Glutathione hydrolase 3 (GGT3) in Arabidopsis thaliana [Q9M0G0]

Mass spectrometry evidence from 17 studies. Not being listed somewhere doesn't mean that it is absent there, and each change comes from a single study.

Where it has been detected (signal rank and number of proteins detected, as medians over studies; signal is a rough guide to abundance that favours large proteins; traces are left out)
- root	#1300 of 5700 (6 studies, 530 to 2700)
- shoot	#1400 of 4400 (3 studies, 1300 to 2500)
- whole plant	#2500 of 7700 (2 studies, 2200 to 2700)
- seedling	#2200 of 5800 (7 studies, 880 to 3800)
- leaf epidermis (Arabidopsis thaliana with Fusarium graminearum)	#1800 of 3600 (1 study)
- leaf epidermis	#2100 of 3700 (1 study)

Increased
- 12-day-old Arabidopsis thaliana seedlings | snap33-1 mutant vs wild type | 3.9-fold (n=3)
- Arabidopsis thaliana Col-0 plants | carbon starvation vs control with carbon | 2.1-fold (n=4)
- Arabidopsis thaliana Col-0 plants | nitrogen starvation vs control with nitrogen | 2.2-fold (n=4)
- Arabidopsis thaliana plants | nitrogen starvation vs control with nitrogen, in atg5 knockout | 2.4-fold (n=4)
- Arabidopsis thaliana plants | nitrogen starvation vs control with nitrogen, in atg7 knockout | 1.8-fold (n=4)
- Arabidopsis thaliana plants | nitrogen starvation vs control with nitrogen, in atg8 nine-gene mutant | 1.7-fold (n=4)

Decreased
- whole Arabidopsis thaliana plants | var1-1 mutant vs wild type, under cold stress at 12 °C | 1.8-fold (n=3)